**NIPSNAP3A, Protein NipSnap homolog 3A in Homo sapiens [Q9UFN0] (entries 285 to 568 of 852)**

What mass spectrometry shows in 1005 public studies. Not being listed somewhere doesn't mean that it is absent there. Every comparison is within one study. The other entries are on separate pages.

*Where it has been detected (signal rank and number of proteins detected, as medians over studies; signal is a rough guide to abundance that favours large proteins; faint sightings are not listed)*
  monocyte-derived mature dendritic cells (Homo sapiens with Human alphaherpesvirus 1)	rank 1600 of 3900 (1 study)
  intestine	rank 1200 of 2400 (2 studies, 1100 to 1400)
  THP-1 macrophages	rank 1900 of 5500 (7 studies, 1000 to 2000)
  92-1 cells	rank 1400 of 2900 (1 study)
  BE(2)-C cells	rank 2200 of 7400 (1 study)
  Jurkat cells	rank 2100 of 6500 (12 studies, middle half 1700 to 2700)
  LS1034 cells	rank 2300 of 7900 (1 study)
  DKFZ-BT66 cells	rank 2000 of 5700 (1 study)
  D283 Med cells	rank 2500 of 9600 (1 study)
  ARPE-19 cells	rank 2100 of 6600 (2 studies)
  jejunal enteroids	rank 2100 of 6700 (1 study)
  UPMM2 cells	rank 1400 of 3000 (1 study)
  adipose-derived stem cells	rank 1400 of 3100 (1 study)
  A549 cells (Homo sapiens with Influenza A virus)	rank 2200 of 7100 (4 studies, 1900 to 3300)
  prostate cancer organoids	rank 2200 of 7100 (1 study)
  umbilical vein endothelial cells	rank 2000 of 5600 (4 studies, 1400 to 3100)
  lung adenocarcinoma cells	rank 2200 of 7100 (2 studies, 1000 to 3400)
  LS180 cells	rank 2700 of 11000 (1 study)
  NB4 cells	rank 1800 of 4900 (2 studies, 1400 to 2300)
  MM.1S cells	rank 2100 of 6400 (4 studies, 1700 to 4700)
  telencephalic organoids	rank 2000 of 5900 (1 study)
  esophageal epithelium	rank 1300 of 2500 (1 study)
  neutrophils	rank 1400 of 2900 (5 studies, 850 to 1500)
  T cells	rank 1800 of 4600 (4 studies, 740 to 2900)
  ileum	rank 1600 of 3500 (1 study)
  lung microvascular endothelial cells	rank 1800 of 4600 (1 study)
  HaCaT cells (Homo sapiens with Human alphaherpesvirus 1)	rank 2200 of 6600 (1 study)
  N/TERT-1 keratinocytes	rank 2200 of 6900 (1 study)
  skin fibroblasts	rank 1800 of 4400 (7 studies, 1000 to 4100)
  mitral valve	rank 1500 of 3000 (1 study)
  monocytes	rank 1400 of 2900 (4 studies, 310 to 2200)
  monocyte-derived mature dendritic cells	rank 1700 of 3900 (1 study)
  RPE1 cells	rank 1800 of 4600 (3 studies, 1800 to 2700)
  SET-2 cells	rank 2100 of 5900 (1 study)
  OV231 cells	rank 2300 of 7200 (1 study)
  DAOY cells	rank 2100 of 5900 (2 studies, 1300 to 2800)
  MFM223 and MDA-MB-231 cells	rank 2300 of 6900 (1 study)
  glioblastoma cells	rank 2200 of 6800 (4 studies, 1200 to 2400)
  monocyte-derived mature dendritic cells (Homo sapiens with Human alphaherpesvirus 2)	rank 1700 of 3900 (1 study)
  skull bone marrow	rank 1800 of 4300 (1 study)
  lung endothelial cells	rank 2500 of 8500 (1 study)
  astrocytes	rank 1900 of 4800 (2 studies, 1100 to 2700)
  pancreatic tumor	rank 2500 of 8200 (2 studies, 1100 to 3800)
  cardiac endothelial cells	rank 2500 of 8400 (1 study)
  bladder cancer cell lines	rank 1900 of 4900 (1 study)
  OPM-2 cells	rank 2500 of 8100 (1 study)
  OECM-1 cells	rank 2300 of 6700 (1 study)
  HFF-1 cells	rank 2000 of 5400 (3 studies, 910 to 2100)
  colon	rank 1800 of 4400 (7 studies, 770 to 4200)
  mature monocyte-derived dendritic cells	rank 1700 of 3800 (1 study)
  BT-474 cells	rank 2100 of 5800 (4 studies, 1000 to 3300)
  kidney endothelial cells	rank 2600 of 8500 (1 study)
  OVCAR-8 cells	rank 2200 of 6000 (1 study)
  BT12 cells	rank 1400 of 2400 (1 study)
  AC16 cells	rank 2200 of 6500 (2 studies, 2200 to 2300)
  OMM2.3 cells	rank 1600 of 3300 (1 study)
  Huh1 cells	rank 2100 of 5900 (2 studies, 2100 to 2200)
  cultured breast cell line	rank 2300 of 6900 (1 study)
  MEL202 R625G-DEG cells	rank 2500 of 7900 (1 study)
  MDA-MB-231 cells	rank 2100 of 5600 (21 studies, middle half 1600 to 2600)
  MIA PaCa-2 cells	rank 2200 of 6100 (8 studies, middle half 1700 to 3000)
  BJ fibroblasts	rank 1400 of 2500 (1 study)
  temporal cortex	rank 2000 of 4800 (2 studies, 1100 to 2800)
  glioblastoma primary cells	rank 1600 of 3200 (1 study)
  KMS-34 cells	rank 1900 of 4700 (1 study)
  neural progenitor cells	rank 2300 of 6500 (4 studies, 480 to 4400)
  type 2 skeletal muscle fibers	rank 1200 of 1900 (1 study)
  HFF-1 cells (Homo sapiens with Human betaherpesvirus 5)	rank 2000 of 5100 (1 study)
  epidermal keratinocytes	rank 1700 of 3400 (2 studies, 1500 to 1800)
  H1299 cells	rank 2500 of 7500 (2 studies, 1300 to 3600)
  iris	rank 1500 of 2800 (1 study)
  circulating osteoprogenitor cells	rank 1500 of 2900 (1 study)
  bone marrow mesenchymal stem cells	rank 1800 of 4000 (3 studies, 1000 to 2300)
  DU145 cells	rank 2300 of 6200 (2 studies, 1600 to 2900)
  SW1990 cells	rank 2400 of 7000 (1 study)
  keratinocytes	rank 1800 of 3900 (4 studies, 1200 to 2600)
  aortic endothelial cells	rank 2300 of 6100 (2 studies, 1400 to 3100)
  Ewing sarcoma cells	rank 2500 of 7300 (1 study)
  hematopoietic stem cells	rank 1700 of 3500 (1 study)
  diffuse intrinsic pontine glioma cells	rank 1700 of 3300 (1 study)
  triple-negative breast cancer cells	rank 1400 of 2300 (1 study)
  iPSC-derived cortical neurons	rank 2100 of 5500 (2 studies, 900 to 3400)
  LPS141 cells	rank 2400 of 6600 (1 study)
  RD cells (Homo sapiens with Enterovirus A71)	rank 1500 of 2600 (1 study)
  glioblastoma stem cells	rank 1500 of 2500 (1 study)
  SW620 cells	rank 2400 of 6800 (3 studies, 2000 to 2700)
  A431 cells	rank 2600 of 7900 (3 studies, 1700 to 4300)
  exocrine pancreas parenchyma	rank 1500 of 2500 (1 study)
  giant cell tumor of bone cells	rank 2500 of 7000 (1 study)
  HepaRG cells	rank 1400 of 2400 (1 study)
  K562 cells	rank 2300 of 6200 (18 studies, middle half 1900 to 2800)
  skeletal muscle fibers	rank 1600 of 2800 (2 studies, 1500 to 1700)
  SKOV3-IP1 cells	rank 2400 of 6300 (1 study)
  Ramos cells	rank 2400 of 6700 (2 studies, 2200 to 2700)
  induced regulatory T cells	rank 1800 of 3500 (1 study)
  RS4;11 cells	rank 2300 of 5800 (1 study)
  brainstem organoids	rank 1600 of 3000 (1 study)
  A375R cells	rank 2200 of 5600 (1 study)
  esophagus	rank 1600 of 2800 (6 studies, 750 to 2700)
  iPSC-derived cardioids	rank 2000 of 4600 (1 study)
  pancreatic stellate cells	rank 1900 of 4200 (1 study)
  prostate	rank 2000 of 4700 (2 studies, 1200 to 2900)
  TT cells	rank 2700 of 8100 (1 study)
  EBC-1 cells	rank 2500 of 7100 (1 study)
  CD8+ T cell clones	rank 1600 of 2800 (1 study)
  CHLA-266 cells	rank 1600 of 2700 (1 study)
  HMy2.C1R cells	rank 2600 of 7700 (1 study)
  KG-1a cells	rank 2300 of 6000 (1 study)
  CD8+ T cells	rank 1600 of 2900 (1 study)
  iPSC-derived astrocytes (Homo sapiens with JC polyomavirus)	rank 2600 of 7600 (1 study)
  HT-29 cells	rank 2800 of 8300 (4 studies, 1700 to 3500)
  pancreatic stroma	rank 2200 of 5300 (1 study)
  KM12L4a cells	rank 2300 of 5600 (1 study)
  HEK293T cells	rank 2300 of 5800 (29 studies, middle half 1800 to 2800)
  foreskin fibroblasts	rank 1800 of 3700 (2 studies, 1300 to 2400)
  CD4+ T cells	rank 2700 of 7700 (2 studies, 2300 to 3000)
  midbrain organoids	rank 2000 of 4400 (2 studies, 1700 to 2400)
  PSN1 cells	rank 2900 of 8900 (1 study)
  hTERT-BJ-5ta fibroblasts	rank 1500 of 2300 (1 study)
  SH-SY5Y cells	rank 2700 of 7500 (10 studies, middle half 1800 to 4000)
  cytotrophoblast progenitor cells	rank 1700 of 2900 (1 study)
  MCF7 cells	rank 2500 of 6100 (20 studies, middle half 1400 to 3100)
  PC-3 cells	rank 2500 of 6400 (7 studies, 1400 to 4800)
  ascending colon	rank 1500 of 2300 (1 study)
  fibroblasts (Homo sapiens with Human betaherpesvirus 5)	rank 2600 of 6900 (1 study)
  T-REx-293 cells	rank 2700 of 7100 (2 studies, 2600 to 2700)
  thymus	rank 1800 of 3100 (1 study)
  EOL-1 cells	rank 2400 of 5900 (1 study)
  Huh7 cells (Homo sapiens with MERS coronavirus)	rank 2600 of 6900 (1 study)
  melanoma	rank 2500 of 6100 (2 studies, 2000 to 3000)
  fibroblasts (Homo sapiens with human cytomegalovirus)	rank 2600 of 6600 (1 study)
  iPSC-derived podocytes	rank 1900 of 3400 (1 study)
  ventricular zone	rank 1600 of 2600 (1 study)
  metastatic pancreatic ductal adenocarcinoma tumor	rank 2700 of 7000 (1 study)
  Hep3B2.1-7 cells	rank 2600 of 6600 (1 study)
  alveolar type 2 epithelial cells	rank 1600 of 2600 (1 study)
  OVSAHO cells	rank 2300 of 5000 (1 study)
  mature monocyte-derived dendritic cells (Homo sapiens with human herpesvirus 2)	rank 2000 of 3800 (1 study)
  DLD-1 cells	rank 2800 of 7800 (4 studies, 2600 to 3400)
  HEK293 cells	rank 2600 of 6500 (30 studies, middle half 1700 to 3400)
  UPMM3 cells	rank 1800 of 3200 (1 study)
  KURAMOCHI cells	rank 2300 of 5100 (1 study)
  U937 cells	rank 2300 of 4900 (5 studies, 1200 to 2800)
  bone marrow stromal cells	rank 1700 of 2800 (2 studies, 700 to 2700)
  soleus muscle	rank 2200 of 4700 (2 studies, 990 to 3400)
  WaGa cells (Homo sapiens with Merkel cell polyomavirus)	rank 2100 of 4200 (1 study)
  BT-20 cells	rank 2500 of 6000 (2 studies, 1500 to 3500)
  A549 cells (Homo sapiens with Influenza B virus)	rank 2400 of 5300 (1 study)
  brain endothelial cells	rank 3000 of 8500 (1 study)
  Mono-Mac-6 cells	rank 2500 of 6000 (1 study)
  stem cell-derived cerebral organoids	rank 2500 of 5600 (1 study)
  glioma stem cells	rank 3000 of 8500 (2 studies, 2500 to 3500)
  A549 cells	rank 2700 of 6500 (20 studies, middle half 2200 to 3100)
  A-498 cells	rank 2800 of 7400 (1 study)
  HLE-B3 cells	rank 2300 of 4600 (1 study)
  hTERT RPE-1 cells	rank 2800 of 7100 (3 studies, 2700 to 5300)
  Huh7 cells	rank 2900 of 7500 (8 studies, middle half 2600 to 3400)
  OV81.2 cells	rank 2800 of 7200 (1 study)
  KG-1 cells	rank 2600 of 6000 (1 study)
  NCI-H838 cells	rank 1900 of 3100 (1 study)
  kidney tubules	rank 2400 of 5000 (1 study)
  PL-21 cells	rank 2600 of 5700 (1 study)
  GAMG cells	rank 2800 of 7000 (2 studies, 780 to 4900)
  NIH:OVCAR-3 cells	rank 2400 of 4900 (1 study)
  HT-1080 cells	rank 2800 of 6600 (4 studies, 1700 to 4800)
  U2OS cells	rank 2800 of 6700 (12 studies, middle half 2500 to 3400)
  carotid atherosclerotic plaque	rank 2300 of 4400 (1 study)
  CD3+ T cells	rank 1900 of 3100 (1 study)
  T2 cells	rank 2400 of 4700 (1 study)
  PANC-1 cells	rank 2800 of 6600 (3 studies, 2000 to 3800)
  transplanted colon organoids	rank 2400 of 4700 (1 study)
  SIG-M5 cells	rank 2600 of 5800 (1 study)
  endothelial cells	rank 2300 of 4300 (1 study)
  Kasumi-1 cells	rank 2300 of 4500 (2 studies, 1600 to 3100)
  BLM cells	rank 3000 of 7700 (1 study)
  KYSE-270 cells	rank 3200 of 8300 (1 study)
  pleura	rank 2600 of 5500 (1 study)
  meibomian gland carcinoma cells	rank 2100 of 3800 (1 study)
  HPNE cells	rank 2500 of 4900 (1 study)
  KM12SM cells	rank 2900 of 6700 (1 study)
  breast	rank 2800 of 6600 (2 studies, 2100 to 3600)
  U251 cells	rank 2400 of 4500 (2 studies, 1800 to 3000)
  Huh7 xenograft tumor (Homo sapiens with Mus musculus)	rank 2300 of 4400 (1 study)
  NCI-H1568 cells	rank 3000 of 7200 (1 study)
  KM12 cells	rank 2300 of 4300 (1 study)
  cervical squamous cell carcinoma cells	rank 2800 of 6300 (1 study)
  H441 cells	rank 3100 of 7600 (3 studies, 1900 to 5200)
  NCI-H2030 cells	rank 2800 of 6200 (1 study)
  GSC456 glioblastoma stem cells	rank 3000 of 7000 (1 study)
  MO3.13 cells	rank 2000 of 3100 (1 study)
  Hs 578T cells	rank 2700 of 5800 (1 study)
  epidermis	rank 1800 of 2600 (1 study)
  Huh7 cells (Homo sapiens with SARS coronavirus)	rank 2900 of 6500 (1 study)
  Ishikawa cells	rank 2600 of 5400 (2 studies, 2400 to 2800)
  bronchial epithelial cells (Homo sapiens with Severe acute respiratory syndrome-related coronavirus)	rank 2600 of 5400 (1 study)
  HFFF-TERT fibroblasts (Homo sapiens with Vaccinia virus)	rank 3000 of 6900 (2 studies, 2000 to 4000)
  conventional CD4+ T cells	rank 2000 of 3000 (1 study)
  HFFF-TERT fibroblasts	rank 3000 of 6900 (2 studies, 2000 to 4000)
  H1792 cells	rank 1900 of 2900 (1 study)
  pluripotent stem cells	rank 2700 of 5600 (1 study)
  pelvis bone marrow	rank 2700 of 5500 (1 study)
  iPSC-derived neural cells	rank 3300 of 8300 (1 study)
  iPSC-derived neuronal cells	rank 3200 of 7600 (1 study)
  SW480 cells	rank 3100 of 7400 (6 studies, 2300 to 3500)
  stem cell-derived islets	rank 2500 of 4700 (1 study)
  MM6 cells	rank 2800 of 5900 (1 study)
  SQ20B cells	rank 2100 of 3200 (1 study)
  tonsil	rank 2600 of 5000 (1 study)
  HFFF2 cells	rank 3000 of 6700 (1 study)
  1BR3-hTERT cells	rank 3200 of 7400 (1 study)
  fibroblasts (Homo sapiens with Murine respirovirus)	rank 3100 of 7300 (1 study)
  HEL92.1.7 cells	rank 2800 of 5800 (1 study)
  GP2d cells	rank 2900 of 6200 (1 study)
  medulloblastoma	rank 3200 of 7700 (2 studies, 1900 to 4600)
  Caco-2 cells	rank 2700 of 5200 (5 studies, 1500 to 4700)
  ERα-CALUX cells	rank 2500 of 4700 (1 study)
  neuroepithelial stem cells	rank 2100 of 3200 (1 study)
  EA.hy926 cells	rank 3300 of 7900 (2 studies, 2400 to 4200)
  brain organoids (Homo sapiens with Oropouche virus)	rank 2700 of 5200 (1 study)
  OCI-AML2 cells	rank 2700 of 5200 (2 studies, 2500 to 2900)
  gastric cancer cell lines	rank 3200 of 7500 (1 study)
  regulatory T cells	rank 2100 of 3100 (1 study)
  JJN-3 cells	rank 3400 of 8400 (1 study)
  EGI-1 cells	rank 2800 of 5800 (1 study)
  SNU-423 cells	rank 3000 of 6600 (1 study)
  SK-N-SH cells (Homo sapiens with Severe acute respiratory syndrome coronavirus 2)	rank 2500 of 4600 (1 study)
  PNT1A cells	rank 2700 of 5300 (1 study)
  SD-1 cells	rank 2800 of 5700 (1 study)
  CuFi-5 cells	rank 2300 of 3700 (1 study)
  HepG2 cells	rank 3200 of 7200 (15 studies, middle half 2500 to 4200)
  LP-1 cells	rank 3400 of 8100 (1 study)
  motor cortex	rank 2100 of 3000 (1 study)
  C-28/I2 cells	rank 2300 of 3800 (1 study)
  SK-MEL-28 cells	rank 4000 of 11000 (1 study)
  bone marrow plasma cells	rank 2400 of 3900 (1 study)
  H4 neuroglioma cells	rank 2300 of 3500 (1 study)
  LNCaP AI cells	rank 3200 of 6700 (1 study)
  CD4+ CAR-T cells	rank 2700 of 5100 (1 study)
  enteroids	rank 3100 of 6300 (1 study)
  activated CD4+ T cells	rank 2300 of 3400 (1 study)
  iPSC-derived retinal pigment epithelium	rank 3300 of 7600 (1 study)
  LS174T cells	rank 3000 of 6000 (1 study)
  SKM-1 cells	rank 3000 of 6000 (1 study)
  A549 cells (Homo sapiens with Simian adenovirus Y25 with Severe acute respiratory syndrome coronavirus 2)	rank 3100 of 6400 (1 study)
  differentiated neural progenitor cells	rank 3000 of 5900 (1 study)
  BJ-5ta cells	rank 3100 of 6400 (1 study)
  HFFF-TERT fibroblasts (Homo sapiens with Human betaherpesvirus 5)	rank 3300 of 7000 (2 studies, 1600 to 4900)
  Huh7 cells (Homo sapiens with Severe acute respiratory syndrome coronavirus 2)	rank 3000 of 5900 (2 studies, 2700 to 3300)
  SW1463 cells	rank 3600 of 8600 (1 study)
  293T cells (Homo sapiens with Severe acute respiratory syndrome coronavirus 2)	rank 3400 of 7600 (1 study)
  LX-2 cells	rank 3300 of 7300 (2 studies, 3100 to 3600)
  293T cells	rank 3400 of 7600 (1 study)
  low-grade serous ovarian cancer cells	rank 2300 of 3400 (1 study)
  bronchial epithelial cells	rank 2700 of 4600 (2 studies, 2500 to 2800)
  A549-hACE2 cells	rank 3200 of 6700 (1 study)
  bronchial epithelial cells (Homo sapiens with Severe acute respiratory syndrome coronavirus 2)	rank 2900 of 5400 (1 study)
  A549-hACE2 cells (Homo sapiens with Severe acute respiratory syndrome coronavirus 2)	rank 3200 of 6700 (1 study)
  tumor pericytes	rank 3000 of 5600 (1 study)
  ABC-1 cells	rank 2300 of 3300 (1 study)
  SCC61 cells	rank 2300 of 3300 (1 study)
  imBMEP-A cells	rank 2400 of 3500 (1 study)
  NCI-H1975 cells	rank 3600 of 7900 (1 study)
  U-87 MG cells	rank 3600 of 7900 (2 studies, 1800 to 5300)
  OCI-AML3 cells	rank 2600 of 4300 (3 studies, 2500 to 3100)
  intestinal organoid monolayers (Homo sapiens with microbial community)	rank 3200 of 6300 (1 study)
  coronary artery smooth muscle cells	rank 2400 of 3600 (2 studies, 2300 to 2600)
  KBM-7 cells	rank 3500 of 7500 (1 study)
  OCI-Ly1 cells	rank 3600 of 7900 (1 study)
  ME-1 cells	rank 3100 of 5800 (1 study)
  SNU-C5 cells (Homo sapiens with Escherichia coli)	rank 3900 of 9100 (1 study)
  HEL cells	rank 3000 of 5500 (1 study)
  Caco-2 cells (Homo sapiens with Severe acute respiratory syndrome coronavirus 2)	rank 2900 of 5100 (4 studies, 2500 to 3300)
  low-grade serous ovarian carcinoma cell lines	rank 3000 of 5500 (1 study)
  HBEC3-KT cells	rank 2800 of 4600 (1 study)
  pancreatic cancer cells	rank 3200 of 5900 (2 studies, 2700 to 3600)
  MDA-MB-468 cells	rank 3400 of 6700 (3 studies, 2500 to 3500)
  cancer cell lines	rank 3500 of 6900 (2 studies, 2500 to 4500)
  colorectal adenoma	rank 3000 of 5200 (2 studies, 2600 to 3500)
  SNU-C5 cells	rank 3800 of 8000 (1 study)
  A375 cells	rank 3400 of 6200 (10 studies, middle half 2900 to 3900)
  CD8+ CAR-T cells	rank 3400 of 6400 (1 study)
  IGROV1 cells	rank 3100 of 5200 (1 study)
  SU.86.86 cells	rank 3900 of 7900 (1 study)
  intestinal epithelial cell monolayers	rank 3200 of 5500 (1 study)